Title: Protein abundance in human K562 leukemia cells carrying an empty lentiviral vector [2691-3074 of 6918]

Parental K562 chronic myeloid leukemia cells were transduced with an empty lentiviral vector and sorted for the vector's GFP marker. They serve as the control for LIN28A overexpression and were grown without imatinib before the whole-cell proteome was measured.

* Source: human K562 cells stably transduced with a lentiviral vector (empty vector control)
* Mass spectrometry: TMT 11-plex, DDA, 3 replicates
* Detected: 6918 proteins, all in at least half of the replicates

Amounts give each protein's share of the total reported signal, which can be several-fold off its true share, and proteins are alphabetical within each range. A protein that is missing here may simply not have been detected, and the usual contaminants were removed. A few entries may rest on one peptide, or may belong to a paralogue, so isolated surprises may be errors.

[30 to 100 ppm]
{"Gene name": "ABT1", "Protein id": "Q9ULW3"}
{"Gene name": "ACSL1", "Protein id": "P33121"}
{"Gene name": "ADO", "Protein id": "Q96SZ5"}
{"Gene name": "AGPAT3", "Protein id": "Q9NRZ7"}
{"Gene name": "AKT2", "Protein id": "P31751"}
{"Gene name": "ALDH1L2", "Protein id": "Q3SY69"}
{"Gene name": "ANKFY1", "Protein id": "Q9P2R3"}
{"Gene name": "ANKRD17", "Protein id": "O75179"}
{"Gene name": "ANTXR2", "Protein id": "P58335"}
{"Gene name": "AP2A2", "Protein id": "O94973"}
{"Gene name": "APOOL", "Protein id": "Q6UXV4"}
{"Gene name": "ARAP1", "Protein id": "Q96P48"}
{"Gene name": "ARHGEF6", "Protein id": "Q15052"}
{"Gene name": "ARMT1", "Protein id": "Q9H993"}
{"Gene name": "ARRB1", "Protein id": "P49407"}
{"Gene name": "ASCC2", "Protein id": "Q9H1I8"}
{"Gene name": "ASTN2", "Protein id": "O75129"}
{"Gene name": "ATG4B", "Protein id": "Q9Y4P1"}
{"Gene name": "ATOX1", "Protein id": "O00244"}
{"Gene name": "AURKA", "Protein id": "O14965"}
{"Gene name": "BCAT2", "Protein id": "O15382"}
{"Gene name": "BET1", "Protein id": "O15155"}
{"Gene name": "BMI1", "Protein id": "P35226"}
{"Gene name": "BOLA3", "Protein id": "Q53S33"}
{"Gene name": "BTAF1", "Protein id": "O14981"}
{"Gene name": "BUB1B", "Protein id": "O60566"}
{"Gene name": "BUD31", "Protein id": "P41223"}
{"Gene name": "CBL", "Protein id": "P22681"}
{"Gene name": "CCDC43", "Protein id": "Q96MW1"}
{"Gene name": "CCDC88A", "Protein id": "Q3V6T2"}
{"Gene name": "CCNB2", "Protein id": "O95067"}
{"Gene name": "CCNK", "Protein id": "O75909"}
{"Gene name": "CCNY", "Protein id": "Q8ND76"}
{"Gene name": "CD53", "Protein id": "P19397"}
{"Gene name": "CDK5RAP2", "Protein id": "Q96SN8"}
{"Gene name": "CDK7", "Protein id": "P50613"}
{"Gene name": "CEP131", "Protein id": "Q9UPN4"}
{"Gene name": "CERT1", "Protein id": "Q9Y5P4"}
{"Gene name": "CNOT3", "Protein id": "O75175"}
{"Gene name": "CNOT9", "Protein id": "Q92600"}
{"Gene name": "COG1", "Protein id": "Q8WTW3"}
{"Gene name": "COPS3", "Protein id": "Q9UNS2"}
{"Gene name": "COPS7A", "Protein id": "Q9UBW8"}
{"Gene name": "CREB1", "Protein id": "P16220"}
{"Gene name": "CTCF", "Protein id": "P49711"}
{"Gene name": "CTNNA1", "Protein id": "P35221"}
{"Gene name": "CWF19L1", "Protein id": "Q69YN2"}
{"Gene name": "CYBA", "Protein id": "P13498"}
{"Gene name": "CYP51A1", "Protein id": "Q16850"}
{"Gene name": "DCTN4", "Protein id": "Q9UJW0"}
{"Gene name": "DHX38", "Protein id": "Q92620"}
{"Gene name": "DPP9", "Protein id": "Q86TI2"}
{"Gene name": "DUS3L", "Protein id": "Q96G46"}
{"Gene name": "DUSP23", "Protein id": "Q9BVJ7"}
{"Gene name": "DYRK1A", "Protein id": "Q13627"}
{"Gene name": "EED", "Protein id": "O75530"}
{"Gene name": "EIPR1", "Protein id": "Q53HC9"}
{"Gene name": "ELP4", "Protein id": "Q96EB1"}
{"Gene name": "ENOPH1", "Protein id": "Q9UHY7"}
{"Gene name": "FADS1", "Protein id": "O60427"}
{"Gene name": "FASTKD1", "Protein id": "Q53R41"}
{"Gene name": "FASTKD2", "Protein id": "Q9NYY8"}
{"Gene name": "FRRS1", "Protein id": "Q6ZNA5"}
{"Gene name": "GABPA", "Protein id": "Q06546"}
{"Gene name": "GAPDHS", "Protein id": "O14556"}
{"Gene name": "GFUS", "Protein id": "Q13630"}
{"Gene name": "GHITM", "Protein id": "Q9H3K2"}
{"Gene name": "GIGYF2", "Protein id": "Q6Y7W6"}
{"Gene name": "GLUL", "Protein id": "P15104"}
{"Gene name": "GMDS", "Protein id": "O60547"}
{"Gene name": "GMPPA", "Protein id": "Q96IJ6"}
{"Gene name": "GMPR2", "Protein id": "Q9P2T1"}
{"Gene name": "GNAS", "Protein id": "P63092"}
{"Gene name": "GNL3L", "Protein id": "Q9NVN8"}
{"Gene name": "GNPAT", "Protein id": "O15228"}
{"Gene name": "GOLGA3", "Protein id": "Q08378"}
{"Gene name": "GOLGB1", "Protein id": "Q14789"}
{"Gene name": "GRSF1", "Protein id": "Q12849"}
{"Gene name": "GTF2H2", "Protein id": "Q13888"}
{"Gene name": "GTF3C3", "Protein id": "Q9Y5Q9"}
{"Gene name": "GUK1", "Protein id": "Q16774"}
{"Gene name": "HAGH", "Protein id": "Q16775"}
{"Gene name": "HAUS6", "Protein id": "Q7Z4H7"}
{"Gene name": "HDGFL3", "Protein id": "Q9Y3E1"}
{"Gene name": "HLTF", "Protein id": "Q14527"}
{"Gene name": "HMGCL", "Protein id": "P35914"}
{"Gene name": "IBA57", "Protein id": "Q5T440"}
{"Gene name": "IMP3", "Protein id": "Q9NV31"}
{"Gene name": "INTS1", "Protein id": "Q8N201"}
{"Gene name": "IRF2BP2", "Protein id": "Q7Z5L9"}
{"Gene name": "IRF3", "Protein id": "Q14653"}
{"Gene name": "ISCU", "Protein id": "Q9H1K1"}
{"Gene name": "KDM2A", "Protein id": "Q9Y2K7"}
{"Gene name": "KIAA1143", "Protein id": "Q96AT1"}
{"Gene name": "KNTC1", "Protein id": "P50748"}
{"Gene name": "LAMP1", "Protein id": "P11279"}
{"Gene name": "LAMTOR5", "Protein id": "O43504"}
{"Gene name": "LANCL1", "Protein id": "O43813"}
{"Gene name": "LCP2", "Protein id": "Q13094"}
{"Gene name": "LRCH4", "Protein id": "O75427"}
{"Gene name": "LSM4", "Protein id": "Q9Y4Z0"}
{"Gene name": "MANF", "Protein id": "P55145"}
{"Gene name": "MAP3K4", "Protein id": "Q9Y6R4"}
{"Gene name": "MAVS", "Protein id": "Q7Z434"}
{"Gene name": "MBLAC2", "Protein id": "Q68D91"}
{"Gene name": "MCAM", "Protein id": "P43121"}
{"Gene name": "MCUR1", "Protein id": "Q96AQ8"}
{"Gene name": "MIX23", "Protein id": "Q4VC31"}
{"Gene name": "MOCS3", "Protein id": "O95396"}
{"Gene name": "MORF4L2", "Protein id": "Q15014"}
{"Gene name": "MRPL28", "Protein id": "Q13084"}
{"Gene name": "MRPL45", "Protein id": "Q9BRJ2"}
{"Gene name": "MRPL9", "Protein id": "Q9BYD2"}
{"Gene name": "MTCL3", "Protein id": "Q5TF21"}
{"Gene name": "MTPAP", "Protein id": "Q9NVV4"}
{"Gene name": "MVD", "Protein id": "P53602"}
{"Gene name": "MYD88", "Protein id": "Q99836"}
{"Gene name": "NAA35", "Protein id": "Q5VZE5"}
{"Gene name": "NACC1", "Protein id": "Q96RE7"}
{"Gene name": "NBN", "Protein id": "O60934"}
{"Gene name": "NELFE", "Protein id": "P18615"}
{"Gene name": "NLRP2", "Protein id": "Q9NX02"}
{"Gene name": "NMNAT1", "Protein id": "Q9HAN9"}
{"Gene name": "NSMCE3", "Protein id": "Q96MG7"}
{"Gene name": "NUB1", "Protein id": "Q9Y5A7"}
{"Gene name": "NUSAP1", "Protein id": "Q9BXS6"}
{"Gene name": "OGFOD1", "Protein id": "Q8N543"}
{"Gene name": "ORC3", "Protein id": "Q9UBD5"}
{"Gene name": "PDLIM4", "Protein id": "P50479"}
{"Gene name": "PEA15", "Protein id": "Q15121"}
{"Gene name": "PEX11B", "Protein id": "O96011"}
{"Gene name": "PIK3C3", "Protein id": "Q8NEB9"}
{"Gene name": "PLPBP", "Protein id": "O94903"}
{"Gene name": "PPP2R5D", "Protein id": "Q14738"}
{"Gene name": "PPP4R1", "Protein id": "Q8TF05"}
{"Gene name": "PPP4R3A", "Protein id": "Q6IN85"}
{"Gene name": "PSME4", "Protein id": "Q14997"}
{"Gene name": "PSTPIP2", "Protein id": "Q9H939"}
{"Gene name": "PTPN12", "Protein id": "Q05209"}
{"Gene name": "PYCR3", "Protein id": "Q53H96"}
{"Gene name": "RABGGTA", "Protein id": "Q92696"}
{"Gene name": "RANBP9", "Protein id": "Q96S59"}
{"Gene name": "REEP4", "Protein id": "Q9H6H4"}
{"Gene name": "REPS1", "Protein id": "Q96D71"}
{"Gene name": "RFC1", "Protein id": "P35251"}
{"Gene name": "RIDA", "Protein id": "P52758"}
{"Gene name": "RMND1", "Protein id": "Q9NWS8"}
{"Gene name": "RNPS1", "Protein id": "Q15287"}
{"Gene name": "RRAGA", "Protein id": "Q7L523"}
{"Gene name": "RWDD1", "Protein id": "Q9H446"}
{"Gene name": "SAAL1", "Protein id": "Q96ER3"}
{"Gene name": "SARS2", "Protein id": "Q9NP81"}
{"Gene name": "SCARB1", "Protein id": "Q8WTV0"}
{"Gene name": "SDCBP", "Protein id": "O00560"}
{"Gene name": "SLC25A20", "Protein id": "O43772"}
{"Gene name": "SLC7A1", "Protein id": "P30825"}
{"Gene name": "SMN1", "Protein id": "Q16637"}
{"Gene name": "SNF8", "Protein id": "Q96H20"}
{"Gene name": "SPART", "Protein id": "Q8N0X7"}
{"Gene name": "SPTB", "Protein id": "P11277"}
{"Gene name": "SREK1", "Protein id": "Q8WXA9"}
{"Gene name": "STX18", "Protein id": "Q9P2W9"}
{"Gene name": "SUZ12", "Protein id": "Q15022"}
{"Gene name": "TAB1", "Protein id": "Q15750"}
{"Gene name": "TBC1D13", "Protein id": "Q9NVG8"}
{"Gene name": "TFCP2", "Protein id": "Q12800"}
{"Gene name": "THG1L", "Protein id": "Q9NWX6"}
{"Gene name": "TIA1", "Protein id": "P31483"}
{"Gene name": "TIMM13", "Protein id": "Q9Y5L4"}
{"Gene name": "TIMM21", "Protein id": "Q9BVV7"}
{"Gene name": "TLE3", "Protein id": "Q04726"}
{"Gene name": "TMEM165", "Protein id": "Q9HC07"}
{"Gene name": "TMEM223", "Protein id": "A0PJW6"}
{"Gene name": "TMEM263", "Protein id": "Q8WUH6"}
{"Gene name": "TMEM41B", "Protein id": "Q5BJD5"}
{"Gene name": "TOMM7", "Protein id": "Q9P0U1"}
{"Gene name": "TOR1A", "Protein id": "O14656"}
{"Gene name": "TRAPPC8", "Protein id": "Q9Y2L5"}
{"Gene name": "TRIM24", "Protein id": "O15164"}
{"Gene name": "TUBAL3", "Protein id": "A6NHL2"}
{"Gene name": "UBA3", "Protein id": "Q8TBC4"}
{"Gene name": "UBR7", "Protein id": "Q8N806"}
{"Gene name": "UFSP2", "Protein id": "Q9NUQ7"}
{"Gene name": "USP11", "Protein id": "P51784"}
{"Gene name": "VPS53", "Protein id": "Q5VIR6"}
{"Gene name": "WASHC4", "Protein id": "Q2M389"}
{"Gene name": "WRNIP1", "Protein id": "Q96S55"}
{"Gene name": "YIPF4", "Protein id": "Q9BSR8"}
{"Gene name": "ZBTB11", "Protein id": "O95625"}
{"Gene name": "ZC3H4", "Protein id": "Q9UPT8"}
{"Gene name": "ZC3HC1", "Protein id": "Q86WB0"}
{"Gene name": "ZNF385A", "Protein id": "Q96PM9"}
{"Gene name": "ZNF845", "Protein id": "Q96IR2"}

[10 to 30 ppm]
{"Gene": "AAR2", "Protein id": "Q9Y312"}
{"Gene": "AARSD1", "Protein id": "Q9BTE6"}
{"Gene": "ABL1", "Protein id": "P00519"}
{"Gene": "ACBD3", "Protein id": "Q9H3P7"}
{"Gene": "ACSF3", "Protein id": "Q4G176"}
{"Gene": "ADAM10", "Protein id": "O14672"}
{"Gene": "ADPRS", "Protein id": "Q9NX46"}
{"Gene": "ALDH16A1", "Protein id": "Q8IZ83"}
{"Gene": "ALG8", "Protein id": "Q9BVK2"}
{"Gene": "ANKRD28", "Protein id": "O15084"}
{"Gene": "ANO10", "Protein id": "Q9NW15"}
{"Gene": "ARFGEF1", "Protein id": "Q9Y6D6"}
{"Gene": "ARHGAP18", "Protein id": "Q8N392"}
{"Gene": "ASPSCR1", "Protein id": "Q9BZE9"}
{"Gene": "ATP11B", "Protein id": "Q9Y2G3"}
{"Gene": "ATP6AP2", "Protein id": "O75787"}
{"Gene": "ATP6V0A2", "Protein id": "Q9Y487"}
{"Gene": "ATP6V1F", "Protein id": "Q16864"}
{"Gene": "AVL9", "Protein id": "Q8NBF6"}
{"Gene": "BCL2L1", "Protein id": "Q07817"}
{"Gene": "C3", "Protein id": "P01024"}
{"Gene": "CAMK2G", "Protein id": "Q13555"}
{"Gene": "CANT1", "Protein id": "Q8WVQ1"}
{"Gene": "CC2D1A", "Protein id": "Q6P1N0"}
{"Gene": "CCDC50", "Protein id": "Q8IVM0"}
{"Gene": "CENPB", "Protein id": "P07199"}
{"Gene": "CHMP1B", "Protein id": "Q7LBR1"}
{"Gene": "CNPY3", "Protein id": "Q9BT09"}
{"Gene": "COG4", "Protein id": "Q9H9E3"}
{"Gene": "COG5", "Protein id": "Q9UP83"}
{"Gene": "COG7", "Protein id": "P83436"}
{"Gene": "CWC27", "Protein id": "Q6UX04"}
{"Gene": "DDX55", "Protein id": "Q8NHQ9"}
{"Gene": "DPAGT1", "Protein id": "Q9H3H5"}
{"Gene": "DSG2", "Protein id": "Q14126"}
{"Gene": "DTNBP1", "Protein id": "Q96EV8"}
{"Gene": "DYNC1LI2", "Protein id": "O43237"}
{"Gene": "DYNLRB1", "Protein id": "Q9NP97"}
{"Gene": "DYNLT1", "Protein id": "P63172"}
{"Gene": "EFL1", "Protein id": "Q7Z2Z2"}
{"Gene": "EML2", "Protein id": "O95834"}
{"Gene": "ENDOG", "Protein id": "Q14249"}
{"Gene": "EXOC5", "Protein id": "O00471"}
{"Gene": "EXOC6", "Protein id": "Q8TAG9"}
{"Gene": "FADD", "Protein id": "Q13158"}
{"Gene": "FAM120A", "Protein id": "Q9NZB2"}
{"Gene": "FAM120B", "Protein id": "Q96EK7"}
{"Gene": "FRYL", "Protein id": "O94915"}
{"Gene": "FSAF1", "Protein id": "Q8NDD1"}
{"Gene": "GCDH", "Protein id": "Q92947"}
{"Gene": "GDAP2", "Protein id": "Q9NXN4"}
{"Gene": "GGPS1", "Protein id": "O95749"}
{"Gene": "GINS3", "Protein id": "Q9BRX5"}
{"Gene": "GLB1", "Protein id": "P16278"}
{"Gene": "GRK2", "Protein id": "P25098"}
{"Gene": "GSK3A", "Protein id": "P49840"}
{"Gene": "GTF2E2", "Protein id": "P29084"}
{"Gene": "GTF2H1", "Protein id": "P32780"}
{"Gene": "HAUS2", "Protein id": "Q9NVX0"}
{"Gene": "HAX1", "Protein id": "O00165"}
{"Gene": "HBQ1", "Protein id": "P09105"}
{"Gene": "HIBADH", "Protein id": "P31937"}
{"Gene": "HPF1", "Protein id": "Q9NWY4"}
{"Gene": "HS2ST1", "Protein id": "Q7LGA3"}
{"Gene": "HYPK", "Protein id": "Q9NX55"}
{"Gene": "ICAM2", "Protein id": "P13598"}
{"Gene": "IDI1", "Protein id": "Q13907"}
{"Gene": "IKBIP", "Protein id": "Q70UQ0"}
{"Gene": "JUP", "Protein id": "P14923"}
{"Gene": "KIDINS220", "Protein id": "Q9ULH0"}
{"Gene": "LARP4B", "Protein id": "Q92615"}
{"Gene": "LCLAT1", "Protein id": "Q6UWP7"}
{"Gene": "LEO1", "Protein id": "Q8WVC0"}
{"Gene": "LLPH", "Protein id": "Q9BRT6"}
{"Gene": "LNPEP", "Protein id": "Q9UIQ6"}
{"Gene": "LRSAM1", "Protein id": "Q6UWE0"}
{"Gene": "LSM14A", "Protein id": "Q8ND56"}
{"Gene": "MACROD1", "Protein id": "Q9BQ69"}
{"Gene": "MAGEC2", "Protein id": "Q9UBF1"}
{"Gene": "MARK3", "Protein id": "P27448"}
{"Gene": "MCCC1", "Protein id": "Q96RQ3"}
{"Gene": "MED23", "Protein id": "Q9ULK4"}
{"Gene": "MFN2", "Protein id": "O95140"}
{"Gene": "Mgu", "Protein id": "P10746"}
{"Gene": "MMUT", "Protein id": "P22033"}
{"Gene": "MNAT1", "Protein id": "P51948"}
{"Gene": "MON2", "Protein id": "Q7Z3U7"}
{"Gene": "MPC2", "Protein id": "O95563"}
{"Gene": "MPHOSPH8", "Protein id": "Q99549"}
{"Gene": "MPI", "Protein id": "P34949"}
{"Gene": "MRPL16", "Protein id": "Q9NX20"}
{"Gene": "MRPL22", "Protein id": "Q9NWU5"}
{"Gene": "MRPS18A", "Protein id": "Q9NVS2"}
{"Gene": "MRPS33", "Protein id": "Q9Y291"}
{"Gene": "NECTIN2", "Protein id": "Q92692"}
{"Gene": "NENF", "Protein id": "Q9UMX5"}
{"Gene": "NGDN", "Protein id": "Q8NEJ9"}
{"Gene": "NGLY1", "Protein id": "Q96IV0"}
{"Gene": "NLN", "Protein id": "Q9BYT8"}
{"Gene": "NMRAL1", "Protein id": "Q9HBL8"}
{"Gene": "NPL", "Protein id": "Q9BXD5"}
{"Gene": "NRM", "Protein id": "Q8IXM6"}
{"Gene": "NUBP2", "Protein id": "Q9Y5Y2"}
{"Gene": "ORC5", "Protein id": "O43913"}
{"Gene": "PCF11", "Protein id": "O94913"}
{"Gene": "PGRMC1", "Protein id": "O00264"}
{"Gene": "PHACTR4", "Protein id": "Q8IZ21"}
{"Gene": "PHIP", "Protein id": "Q8WWQ0"}
{"Gene": "PKMYT1", "Protein id": "Q99640"}
{"Gene": "PLCG1", "Protein id": "P19174"}
{"Gene": "PML", "Protein id": "P29590"}
{"Gene": "POGLUT3", "Protein id": "Q7Z4H8"}
{"Gene": "POLD2", "Protein id": "P49005"}
{"Gene": "POLR3C", "Protein id": "Q9BUI4"}
{"Gene": "PPOX", "Protein id": "P50336"}
{"Gene": "PRPSAP1", "Protein id": "Q14558"}
{"Gene": "PTRH2", "Protein id": "Q9Y3E5"}
{"Gene": "RAB3IL1", "Protein id": "Q8TBN0"}
{"Gene": "RAB43", "Protein id": "Q86YS6"}
{"Gene": "RABGGTB", "Protein id": "P53611"}
{"Gene": "RABL3", "Protein id": "Q5HYI8"}
{"Gene": "RAD21", "Protein id": "O60216"}
{"Gene": "RBBP6", "Protein id": "Q7Z6E9"}
{"Gene": "RBM42", "Protein id": "Q9BTD8"}
{"Gene": "RCN2", "Protein id": "Q14257"}
{"Gene": "RIOX2", "Protein id": "Q8IUF8"}
{"Gene": "RNASEH2A", "Protein id": "O75792"}
{"Gene": "RNF5", "Protein id": "Q99942"}
{"Gene": "ROCK2", "Protein id": "O75116"}
{"Gene": "RPTOR", "Protein id": "Q8N122"}
{"Gene": "RRP7A", "Protein id": "Q9Y3A4"}
{"Gene": "RSF1", "Protein id": "Q96T23"}
{"Gene": "RSRC1", "Protein id": "Q96IZ7"}
{"Gene": "SAP30BP", "Protein id": "Q9UHR5"}
{"Gene": "SAR1B", "Protein id": "Q9Y6B6"}
{"Gene": "SBF1", "Protein id": "O95248"}
{"Gene": "SCAF1", "Protein id": "Q9H7N4"}
{"Gene": "SCRIB", "Protein id": "Q14160"}
{"Gene": "SDHC", "Protein id": "Q99643"}
{"Gene": "SECISBP2L", "Protein id": "Q93073"}
{"Gene": "SEPTIN5", "Protein id": "Q99719"}
{"Gene": "SETD3", "Protein id": "Q86TU7"}
{"Gene": "SH3BGR", "Protein id": "P55822"}
{"Gene": "SHTN1", "Protein id": "A0MZ66"}
{"Gene": "SLC1A4", "Protein id": "P43007"}
{"Gene": "SLC25A25", "Protein id": "Q6KCM7"}
{"Gene": "SLC29A1", "Protein id": "Q99808"}
{"Gene": "SLC38A5", "Protein id": "Q8WUX1"}
{"Gene": "SMYD3", "Protein id": "Q9H7B4"}
{"Gene": "SNX27", "Protein id": "Q96L92"}
{"Gene": "SP100", "Protein id": "P23497"}
{"Gene": "SPAST", "Protein id": "Q9UBP0"}
{"Gene": "SPTLC2", "Protein id": "O15270"}
{"Gene": "SQLE", "Protein id": "Q14534"}
{"Gene": "STAMBP", "Protein id": "O95630"}
{"Gene": "STOML2", "Protein id": "Q9UJZ1"}
{"Gene": "STX16", "Protein id": "O14662"}
{"Gene": "STXBP5", "Protein id": "Q5T5C0"}
{"Gene": "TACC1", "Protein id": "O75410"}
{"Gene": "TADA3", "Protein id": "O75528"}
{"Gene": "TIMM17A", "Protein id": "Q99595"}
{"Gene": "TIMMDC1", "Protein id": "Q9NPL8"}
{"Gene": "TMED4", "Protein id": "Q7Z7H5"}
{"Gene": "TMEM87A", "Protein id": "Q8NBN3"}
{"Gene": "TNFAIP2", "Protein id": "Q03169"}
{"Gene": "TOMM22", "Protein id": "Q9NS69"}
{"Gene": "TRAF2", "Protein id": "Q12933"}
{"Gene": "TRAPPC12", "Protein id": "Q8WVT3"}
{"Gene": "TRIP12", "Protein id": "Q14669"}
{"Gene": "TTC9C", "Protein id": "Q8N5M4"}
{"Gene": "TUBA8", "Protein id": "Q9NY65"}
{"Gene": "TUBGCP2", "Protein id": "Q9BSJ2"}
{"Gene": "TUBGCP4", "Protein id": "Q9UGJ1"}
{"Gene": "TXLNG", "Protein id": "Q9NUQ3"}
{"Gene": "UBFD1", "Protein id": "O14562"}
{"Gene": "UPF3B", "Protein id": "Q9BZI7"}
{"Gene": "URGCP", "Protein id": "Q8TCY9"}
{"Gene": "UTRN", "Protein id": "P46939"}
{"Gene": "VPS18", "Protein id": "Q9P253"}
{"Gene": "VPS25", "Protein id": "Q9BRG1"}
{"Gene": "VPS36", "Protein id": "Q86VN1"}
{"Gene": "WAPL", "Protein id": "Q7Z5K2"}
{"Gene": "WDR33", "Protein id": "Q9C0J8"}
{"Gene": "WNK1", "Protein id": "Q9H4A3"}
{"Gene": "WRN", "Protein id": "Q14191"}
{"Gene": "XPO4", "Protein id": "Q9C0E2"}
{"Gene": "YTHDF3", "Protein id": "Q7Z739"}
{"Gene": "ZC3H13", "Protein id": "Q5T200"}
{"Gene": "ZCCHC8", "Protein id": "Q6NZY4"}
{"Gene": "ZNF593", "Protein id": "O00488"}
{"Gene": "ZNF598", "Protein id": "Q86UK7"}